**Flavobacterium johnsoniae sprB SprB**

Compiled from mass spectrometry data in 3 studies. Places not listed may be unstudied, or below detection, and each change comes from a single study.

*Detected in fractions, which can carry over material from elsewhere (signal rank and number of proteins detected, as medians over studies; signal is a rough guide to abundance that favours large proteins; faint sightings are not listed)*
- cultured cells, culture medium — no. 24 of 1200 (1 study)
- cultured cells, soluble fraction — no. 60 of 2400 (1 study)
- cultured cells, outer membrane — no. 230 of 1800 (1 study)
- cultured cells, membranes — no. 330 of 1600 (1 study)

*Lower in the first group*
- outer membrane fraction of Flavobacterium johnsoniae UW101 grown in CYE medium; lolB1 deletion vs wild type: 4.9× (n=5)
- membranes of Flavobacterium johnsoniae UW101 bamA depletion strain grown in CYE medium; BamA depletion (aTC removed 6 h) vs BamA induced (with aTC): 3× (n=3)